**Arabidopsis thaliana E3 ubiquitin ligase PARAQUAT TOLERANCE 3 (PQT3)**

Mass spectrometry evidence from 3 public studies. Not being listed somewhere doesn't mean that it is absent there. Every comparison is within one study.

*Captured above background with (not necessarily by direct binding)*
- PININ-TurboID vs TurboID-YFP control [streptavidin pull-downs from 10-day-old Arabidopsis thaliana seedlings]: quantified only in PININ-TurboID (n=3)
- SR45-TurboID vs TurboID-YFP control [streptavidin pull-downs from 10-day-old Arabidopsis thaliana seedlings]: 7.8× (n=3)
- RSB-TurboID pull-down vs YFP-TurboID control [streptavidin pull-downs from biotin-treated Arabidopsis thaliana seedlings expressing TurboID fusions]: 3.5× (n=3)

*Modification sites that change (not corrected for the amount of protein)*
- S800 and/or S802 phosphorylation (F4JP52): phosphate vs phosphate-starved [Arabidopsis thaliana suspension cell cultures]: 17× higher (n=4)
- S800 and/or S802 phosphorylation (F4JP52): phosphite vs phosphate-starved [Arabidopsis thaliana suspension cell cultures]: 4.4× higher (n=3)